Title: EIF2AK4 (non-specific serine/threonine protein kinase) in Sus scrofa

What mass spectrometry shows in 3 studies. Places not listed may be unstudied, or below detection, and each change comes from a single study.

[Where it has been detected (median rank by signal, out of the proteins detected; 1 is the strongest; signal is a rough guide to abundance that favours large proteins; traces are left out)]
• pancreatic ductal organoids | rank 3600 of 8300 (1 study)
• anterior pituitary cells | rank 3300 of 6400 (1 study)
• pituitary gland | rank 4500 of 6400 (1 study)